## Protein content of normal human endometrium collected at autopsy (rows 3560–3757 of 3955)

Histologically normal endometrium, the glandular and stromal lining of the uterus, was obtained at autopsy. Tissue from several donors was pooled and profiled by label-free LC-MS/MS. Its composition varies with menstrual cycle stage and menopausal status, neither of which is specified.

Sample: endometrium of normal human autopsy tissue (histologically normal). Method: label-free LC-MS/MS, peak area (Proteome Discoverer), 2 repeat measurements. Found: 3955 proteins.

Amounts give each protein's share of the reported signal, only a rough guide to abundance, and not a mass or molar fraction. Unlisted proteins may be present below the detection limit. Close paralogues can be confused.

| rank | gene name | protein name | amount (ppm) | detected in |
| --- | --- | --- | --- | --- |
| 3560 | SMCHD1 | Structural maintenance of chromosomes flexible hinge domain-containing protein 1 | 4.5 | 2/2 |
| 3561 | SPG7 | Mitochondrial inner membrane m-AAA protease component paraplegin | 4.5 | 1/2 |
| 3562 | SLC25A40 | Mitochondrial glutathione transporter SLC25A40 | 4.5 | 1/2 |
| 3563 | ATE1 | Arginyl-tRNA--protein transferase 1 | 4.5 | 1/2 |
| 3564 | GALC | Galactocerebrosidase | 4.4 | 1/2 |
| 3565 | DHPS | Deoxyhypusine synthase | 4.4 | 1/2 |
| 3566 | FYCO1 | FYVE and coiled-coil domain-containing protein 1 | 4.4 | 2/2 |
| 3567 | USP47 | Ubiquitin carboxyl-terminal hydrolase 47 | 4.4 | 1/2 |
| 3568 | MRPL17 | Large ribosomal subunit protein bL17m | 4.4 | 1/2 |
| 3569 | OSBPL3 | Oxysterol-binding protein-related protein 3 | 4.4 | 1/2 |
| 3570 | C5orf22 | UPF0489 protein C5orf22 | 4.4 | 1/2 |
| 3571 | CLPTM1L | Lipid scramblase CLPTM1L | 4.4 | 2/2 |
| 3572 | ZW10 | Centromere/kinetochore protein zw10 homolog | 4.4 | 1/2 |
| 3573 | CRELD2 | Protein disulfide isomerase CRELD2 | 4.4 | 1/2 |
| 3574 | F8A1 | 40-kDa huntingtin-associated protein | 4.4 | 1/2 |
| 3575 | MRPL45 | Large ribosomal subunit protein mL45 | 4.4 | 1/2 |
| 3576 | ADARB1 | Double-stranded RNA-specific editase 1 | 4.3 | 1/2 |
| 3577 | TMED2 | Transmembrane emp24 domain-containing protein 2 | 4.3 | 1/2 |
| 3578 | FILIP1L | Filamin A-interacting protein 1-like | 4.3 | 1/2 |
| 3579 | DCAF8 | DDB1- and CUL4-associated factor 8 | 4.3 | 1/2 |
| 3580 | UBFD1 | Ubiquitin domain-containing protein UBFD1 | 4.3 | 2/2 |
| 3581 | HDGFL2 | Hepatoma-derived growth factor-related protein 2 | 4.3 | 2/2 |
| 3582 | PPP1R12C | Protein phosphatase 1 regulatory subunit 12C | 4.3 | 2/2 |
| 3583 | PRXL2B | Prostamide/prostaglandin F synthase | 4.3 | 1/2 |
| 3584 | SPECC1 | Cytospin-B | 4.3 | 2/2 |
| 3585 | FSTL1 | Follistatin-related protein 1 | 4.3 | 1/2 |
| 3586 | SLC27A1 | Long-chain fatty acid transport protein 1 | 4.2 | 1/2 |
| 3587 | SURF6 | Surfeit locus protein 6 | 4.2 | 1/2 |
| 3588 | PCYT2 | Ethanolamine-phosphate cytidylyltransferase | 4.2 | 1/2 |
| 3589 | RNF123 | E3 ubiquitin-protein ligase RNF123 | 4.2 | 1/2 |
| 3590 | WASHC5 | WASH complex subunit 5 | 4.2 | 2/2 |
| 3591 | CNTNAP3 | Contactin-associated protein-like 3 | 4.2 | 1/2 |
| 3592 | RGPD5 | RANBP2-like and GRIP domain-containing protein 5/6 | 4.2 | 1/2 |
| 3593 | XPC | DNA repair protein complementing XP-C cells | 4.2 | 1/2 |
| 3594 | GALE | UDP-glucose 4-epimerase | 4.2 | 1/2 |
| 3595 | VPS16 | Vacuolar protein sorting-associated protein 16 homolog | 4.2 | 1/2 |
| 3596 | RBM47 | RNA-binding protein 47 | 4.1 | 1/2 |
| 3597 | ARL2 | ADP-ribosylation factor-like protein 2 | 4.1 | 1/2 |
| 3598 | LYRM7 | Complex III assembly factor LYRM7 | 4.1 | 1/2 |
| 3599 | MMAB | Corrinoid adenosyltransferase MMAB | 4 | 1/2 |
| 3600 | CLIC5 | Chloride intracellular channel protein 5 | 4 | 1/2 |
| 3601 | RGS9 | Regulator of G-protein signaling 9 | 4 | 1/2 |
| 3602 | SEPHS2 | Selenide, water dikinase 2 | 4 | 1/2 |
| 3603 | IFT25 | Intraflagellar transport protein 25 homolog | 4 | 1/2 |
| 3604 | LACTB | Serine beta-lactamase-like protein LACTB, mitochondrial | 4 | 1/2 |
| 3605 | AP1S2 | AP-1 complex subunit sigma-2 | 3.9 | 1/2 |
| 3606 | SPARCL1 | SPARC-like protein 1 | 3.9 | 1/2 |
| 3607 | SFXN3 | Sideroflexin-3 | 3.9 | 1/2 |
| 3608 | EXOC7 | Exocyst complex component 7 | 3.9 | 1/2 |
| 3609 | NLRP7 | NACHT, LRR and PYD domains-containing protein 7 | 3.9 | 1/2 |
| 3610 | ELMO1 | Engulfment and cell motility protein 1 | 3.9 | 2/2 |
| 3611 | HAAO | 3-hydroxyanthranilate 3,4-dioxygenase | 3.9 | 1/2 |
| 3612 | MRPL19 | Large ribosomal subunit protein bL19m | 3.9 | 2/2 |
| 3613 | RBM19 | Probable RNA-binding protein 19 | 3.9 | 1/2 |
| 3614 | BCL2L13 | Bcl-2-like protein 13 | 3.9 | 2/2 |
| 3615 | MRPS9 | Small ribosomal subunit protein uS9m | 3.8 | 1/2 |
| 3616 | LAMB1 | Laminin subunit beta-1 | 3.8 | 1/2 |
| 3617 | GALNT2 | Polypeptide N-acetylgalactosaminyltransferase 2 | 3.8 | 1/2 |
| 3618 | PMM1 | Phosphomannomutase 1 | 3.7 | 1/2 |
| 3619 | NMNAT3 | Nicotinamide/nicotinic acid mononucleotide adenylyltransferase 3 | 3.7 | 1/2 |
| 3620 | SUN1 | SUN domain-containing protein 1 | 3.7 | 1/2 |
| 3621 | CPM | Carboxypeptidase M | 3.7 | 1/2 |
| 3622 | MRPS6 | Small ribosomal subunit protein bS6m | 3.7 | 2/2 |
| 3623 | VPS51 | Vacuolar protein sorting-associated protein 51 homolog | 3.7 | 2/2 |
| 3624 | ATAD5 | ATPase family AAA domain-containing protein 5 | 3.7 | 1/2 |
| 3625 | POLD1 | DNA polymerase delta catalytic subunit | 3.7 | 2/2 |
| 3626 | SIAE | Sialate O-acetylesterase | 3.7 | 1/2 |
| 3627 | PARN | Poly(A)-specific ribonuclease PARN | 3.7 | 1/2 |
| 3628 | ACTR5 | Actin-related protein 5 | 3.7 | 1/2 |
| 3629 | EGLN1 | Egl nine homolog 1 | 3.7 | 1/2 |
| 3630 | EPHB4 | Ephrin type-B receptor 4 | 3.7 | 1/2 |
| 3631 | DHCR7 | 7-dehydrocholesterol reductase | 3.7 | 1/2 |
| 3632 | PNO1 | RNA-binding protein PNO1 | 3.6 | 2/2 |
| 3633 | SEMA7A | Semaphorin-7A | 3.6 | 1/2 |
| 3634 | PTPN1 | Tyrosine-protein phosphatase non-receptor type 1 | 3.6 | 1/2 |
| 3635 | CAPN7 | Calpain-7 | 3.6 | 2/2 |
| 3636 | LRRC57 | Leucine-rich repeat-containing protein 57 | 3.6 | 1/2 |
| 3637 | GNPAT | Dihydroxyacetone phosphate acyltransferase | 3.6 | 1/2 |
| 3638 | DDX50 | ATP-dependent RNA helicase DDX50 | 3.6 | 1/2 |
| 3639 | BTD | Biotinidase | 3.6 | 1/2 |
| 3640 | PRRC2C | Protein PRRC2C | 3.6 | 1/2 |
| 3641 | ABCC4 | ATP-binding cassette sub-family C member 4 | 3.6 | 1/2 |
| 3642 | NCOR1 | Nuclear receptor corepressor 1 | 3.6 | 1/2 |
| 3643 | RAB22A | Ras-related protein Rab-22A | 3.6 | 1/2 |
| 3644 | HDGFL3 | Hepatoma-derived growth factor-related protein 3 | 3.6 | 1/2 |
| 3645 | SLC41A3 | Solute carrier family 41 member 3 | 3.6 | 1/2 |
| 3646 | SULT1A3 | Sulfotransferase 1A3 | 3.6 | 1/2 |
| 3647 | CHI3L1 | Chitinase-3-like protein 1 | 3.5 | 1/2 |
| 3648 | PRR36 | Proline-rich protein 36 | 3.5 | 1/2 |
| 3649 | KIF2A | Kinesin-like protein KIF2A | 3.5 | 1/2 |
| 3650 | BPNT2 | Golgi-resident adenosine 3',5'-bisphosphate 3'-phosphatase | 3.5 | 1/2 |
| 3651 | HDAC3 | Histone deacetylase 3 | 3.5 | 1/2 |
| 3652 | MEAK7 | MTOR-associated protein MEAK7 | 3.5 | 1/2 |
| 3653 | PLBD1 | Phospholipase B-like 1 | 3.5 | 1/2 |
| 3654 | ADGRE2 | Adhesion G protein-coupled receptor E2 | 3.5 | 1/2 |
| 3655 | STRIP1 | Striatin-interacting protein 1 | 3.5 | 1/2 |
| 3656 | CDKN2AIP | CDKN2A-interacting protein | 3.5 | 2/2 |
| 3657 | GIPC2 | PDZ domain-containing protein GIPC2 | 3.5 | 1/2 |
| 3658 | PIK3R4 | Phosphoinositide 3-kinase regulatory subunit 4 | 3.5 | 2/2 |
| 3659 | ATP5ME | ATP synthase F(0) complex subunit e, mitochondrial | 3.5 | 1/2 |
| 3660 | SNX4 | Sorting nexin-4 | 3.5 | 1/2 |
| 3661 | UTP18 | U3 small nucleolar RNA-associated protein 18 homolog | 3.5 | 1/2 |
| 3662 | ABCD1 | ATP-binding cassette sub-family D member 1 | 3.4 | 1/2 |
| 3663 | ARFGAP2 | ADP-ribosylation factor GTPase-activating protein 2 | 3.4 | 1/2 |
| 3664 | TAP2 | Antigen peptide transporter 2 | 3.4 | 1/2 |
| 3665 | CYP20A1 | Cytochrome P450 20A1 | 3.4 | 1/2 |
| 3666 | TMCO1 | Calcium load-activated calcium channel | 3.4 | 2/2 |
| 3667 | SLC16A3 | Monocarboxylate transporter 4 | 3.4 | 1/2 |
| 3668 | CWC22 | Pre-mRNA-splicing factor CWC22 homolog | 3.4 | 1/2 |
| 3669 | PLOD2 | Procollagen-lysine,2-oxoglutarate 5-dioxygenase 2 | 3.4 | 2/2 |
| 3670 | PON2 | Serum paraoxonase/arylesterase 2 | 3.4 | 1/2 |
| 3671 | AAMP | Angio-associated migratory cell protein | 3.4 | 1/2 |
| 3672 | TMTC3 | Protein O-mannosyl-transferase TMTC3 | 3.4 | 1/2 |
| 3673 | AIDA | Axin interactor, dorsalization-associated protein | 3.3 | 1/2 |
| 3674 | DCTN5 | Dynactin subunit 5 | 3.3 | 1/2 |
| 3675 | CTR9 | RNA polymerase-associated protein CTR9 homolog | 3.3 | 1/2 |
| 3676 | FMOD | Fibromodulin | 3.3 | 1/2 |
| 3677 | SEC62 | Translocation protein SEC62 | 3.3 | 1/2 |
| 3678 | DNAH10 | Dynein axonemal heavy chain 10 | 3.3 | 1/2 |
| 3679 | HK3 | Hexokinase-3 | 3.3 | 1/2 |
| 3680 | ALOX5 | Polyunsaturated fatty acid 5-lipoxygenase | 3.3 | 1/2 |
| 3681 | NOVA2 | RNA-binding protein Nova-2 | 3.3 | 1/2 |
| 3682 | PGM3 | Phosphoacetylglucosamine mutase | 3.3 | 2/2 |
| 3683 | PRPF38A | Pre-mRNA-splicing factor 38A | 3.3 | 1/2 |
| 3684 | PQBP1 | Polyglutamine-binding protein 1 | 3.3 | 1/2 |
| 3685 | PTGIS | Prostacyclin synthase | 3.3 | 1/2 |
| 3686 | OAS3 | 2'-5'-oligoadenylate synthase 3 | 3.2 | 1/2 |
| 3687 | CTNNA3 | Catenin alpha-3 | 3.2 | 1/2 |
| 3688 | TUBGCP3 | Gamma-tubulin complex component 3 | 3.2 | 1/2 |
| 3689 | TBCK | TBC domain-containing protein kinase-like protein | 3.2 | 1/2 |
| 3690 | TXNIP | Thioredoxin-interacting protein | 3.2 | 1/2 |
| 3691 | PLXNA1 | Plexin-A1 | 3.2 | 2/2 |
| 3692 | PLXNA4 | Plexin-A4 | 3.2 | 2/2 |
| 3693 | BOP1 | Ribosome biogenesis protein BOP1 | 3.2 | 1/2 |
| 3694 | GTF2B | Transcription initiation factor IIB | 3.2 | 1/2 |
| 3695 | THADA | tRNA (32-2'-O)-methyltransferase regulator THADA | 3.2 | 2/2 |
| 3696 | ARRB2 | Beta-arrestin-2 | 3.2 | 1/2 |
| 3697 | MBNL1 | Muscleblind-like protein 1 | 3.2 | 2/2 |
| 3698 | ABCB7 | Iron-sulfur clusters transporter ABCB7, mitochondrial | 3.2 | 2/2 |
| 3699 | LAMA1 | Laminin subunit alpha-1 | 3.1 | 1/2 |
| 3700 | AASDHPPT | L-aminoadipate-semialdehyde dehydrogenase-phosphopantetheinyl transferase | 3.1 | 1/2 |
| 3701 | YY1 | Transcriptional repressor protein YY1 | 3.1 | 1/2 |
| 3702 | RAB24 | Ras-related protein Rab-24 | 3.1 | 1/2 |
| 3703 | SEC63 | Translocation protein SEC63 homolog | 3.1 | 1/2 |
| 3704 | ARHGEF6 | Rho guanine nucleotide exchange factor 6 | 3.1 | 1/2 |
| 3705 | CCNYL1 | Cyclin-Y-like protein 1 | 3.1 | 1/2 |
| 3706 | MXRA5 | Matrix-remodeling-associated protein 5 | 3.1 | 1/2 |
| 3707 | FOXK1 | Forkhead box protein K1 | 3.1 | 1/2 |
| 3708 | KDM3B | Lysine-specific demethylase 3B | 3.1 | 2/2 |
| 3709 | CDK4 | Cyclin-dependent kinase 4 | 3.1 | 1/2 |
| 3710 | TNIK | TRAF2 and NCK-interacting protein kinase | 3 | 1/2 |
| 3711 | MINK1 | Misshapen-like kinase 1 | 3 | 1/2 |
| 3712 | BCR | Breakpoint cluster region protein | 3 | 1/2 |
| 3713 | ABR | Active breakpoint cluster region-related protein | 3 | 1/2 |
| 3714 | BRD8 | Bromodomain-containing protein 8 | 3 | 1/2 |
| 3715 | COG4 | Conserved oligomeric Golgi complex subunit 4 | 3 | 1/2 |
| 3716 | RALGAPB | Ral GTPase-activating protein subunit beta | 3 | 1/2 |
| 3717 | DAGLB | Diacylglycerol lipase-beta | 3 | 1/2 |
| 3718 | MRPL22 | Large ribosomal subunit protein uL22m | 3 | 1/2 |
| 3719 | ANTXR1 | Anthrax toxin receptor 1 | 3 | 1/2 |
| 3720 | WARS2 | Tryptophan--tRNA ligase, mitochondrial | 3 | 1/2 |
| 3721 | HLTF | Helicase-like transcription factor | 3 | 1/2 |
| 3722 | LRSAM1 | E3 ubiquitin-protein ligase LRSAM1 | 3 | 1/2 |
| 3723 | ALG6 | Dolichyl pyrophosphate Man9GlcNAc2 alpha-1,3-glucosyltransferase | 2.9 | 1/2 |
| 3724 | IK | Protein Red | 2.9 | 1/2 |
| 3725 | RPP38 | Ribonuclease P protein subunit p38 | 2.9 | 1/2 |
| 3726 | ACBD7 | Acyl-CoA-binding domain-containing protein 7 | 2.9 | 1/2 |
| 3727 | CHCHD5 | Coiled-coil-helix-coiled-coil-helix domain-containing protein 5 | 2.9 | 1/2 |
| 3728 | TMX4 | Thioredoxin-related transmembrane protein 4 | 2.9 | 1/2 |
| 3729 | DNAJA3 | DnaJ homolog subfamily A member 3, mitochondrial | 2.9 | 1/2 |
| 3730 | COG5 | Conserved oligomeric Golgi complex subunit 5 | 2.9 | 1/2 |
| 3731 | PALS2 | Protein PALS2 | 2.9 | 1/2 |
| 3732 | HAX1 | HCLS1-associated protein X-1 | 2.9 | 2/2 |
| 3733 | RPRD2 | Regulation of nuclear pre-mRNA domain-containing protein 2 | 2.9 | 2/2 |
| 3734 | NAGLU | Alpha-N-acetylglucosaminidase | 2.9 | 1/2 |
| 3735 | NIPBL | Nipped-B-like protein | 2.9 | 2/2 |
| 3736 | RINT1 | RAD50-interacting protein 1 | 2.9 | 1/2 |
| 3737 | FMR1 | Fragile X messenger ribonucleoprotein 1 | 2.9 | 1/2 |
| 3738 | RBM34 | RNA-binding protein 34 | 2.9 | 1/2 |
| 3739 | VPS13A | Intermembrane lipid transfer protein VPS13A | 2.9 | 1/2 |
| 3740 | ARMCX1 | Armadillo repeat-containing X-linked protein 1 | 2.9 | 1/2 |
| 3741 | TBC1D5 | TBC1 domain family member 5 | 2.9 | 1/2 |
| 3742 | DST | Dystonin | 2.9 | 1/2 |
| 3743 | IPO11 | Importin-11 | 2.9 | 1/2 |
| 3744 | ELP1 | Elongator complex protein 1 | 2.8 | 1/2 |
| 3745 | ZNF148 | Zinc finger protein 148 | 2.8 | 1/2 |
| 3746 | TBC1D10B | TBC1 domain family member 10B | 2.8 | 1/2 |
| 3747 | CIP2A | Protein CIP2A | 2.8 | 1/2 |
| 3748 | VAMP7 | Vesicle-associated membrane protein 7 | 2.8 | 1/2 |
| 3749 | UTP6 | U3 small nucleolar RNA-associated protein 6 homolog | 2.8 | 1/2 |
| 3750 | TOR1B | Torsin-1B | 2.8 | 1/2 |
| 3751 | STAM2 | Signal transducing adapter molecule 2 | 2.8 | 1/2 |
| 3752 | EXD2 | Exonuclease 3'-5' domain-containing protein 2 | 2.8 | 1/2 |
| 3753 | CHMP2A | Charged multivesicular body protein 2a | 2.8 | 1/2 |
| 3754 | HACL1 | 2-hydroxyacyl-CoA lyase 1 | 2.8 | 1/2 |
| 3755 | DPP9 | Dipeptidyl peptidase 9 | 2.7 | 1/2 |
| 3756 | SWAP70 | Switch-associated protein 70 | 2.7 | 1/2 |
| 3757 | RAB17 | Ras-related protein Rab-17 | 2.7 | 2/2 |